Mus musculus Tbc1d9 – TBC1 domain family member 9 [Q3UYK3]

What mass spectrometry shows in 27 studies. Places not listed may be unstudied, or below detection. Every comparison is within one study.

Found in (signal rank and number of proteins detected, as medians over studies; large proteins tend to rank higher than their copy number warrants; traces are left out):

- MIN6 cells: no. 1800 of 8300 (1 study)
- MutuDC cells: no. 3200 of 6400 (1 study)
- primary neurons: no. 4000 of 9200 (1 study)
- forearm bone: no. 3400 of 6400 (1 study)
- spinal cord macrophages: no. 4200 of 8400 (1 study)
- thoracic aorta: no. 4300 of 7900 (1 study)
- pelvis: no. 3800 of 6100 (1 study)
- bone marrow-derived macrophages: no. 4200 of 6500 (3 studies, 3400 to 5400)
- brain endothelial cells: no. 4500 of 7200 (1 study)
- splenic red pulp macrophages: no. 4300 of 6400 (1 study)
- striatum: no. 4900 of 8300 (2 studies, 4800 to 5000)
- brain: no. 5000 of 8600 (4 studies, 240 to 5400)
- cultured microglia: no. 4600 of 7000 (1 study)
- glomeruli: no. 5600 of 9700 (1 study)
- cortical neurons: no. 5100 of 7700 (2 studies, 4500 to 5700)
- microglia: no. 5400 of 8500 (2 studies, 5000 to 5800)
- kidney glomerulus: no. 5800 of 8800 (1 study)
- thalamus: no. 6100 of 8800 (1 study)

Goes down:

- bone marrow-derived macrophages differentiated in vitro with M-CSF from C57BL/6J mice; LPS plus dexamethasone vs LPS alone (24 h): 2.9-fold (n=4)
- brain of C57BL/6J mice; 4 weeks vs 1 week of age: 2.3-fold (n=9)
- lung of adult C57BL/6J mice; bleomycin (21 days) vs PBS, in wild type: 1.4-fold (n=3)

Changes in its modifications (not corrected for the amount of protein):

- S997 phosphorylation (Q3UYK3): cultured hippocampal neurons from mouse embryos (DIV21); high KCl (56 mM, 5 min) vs low KCl (5.6 mM, 5 min): 1.9-fold higher (n=4)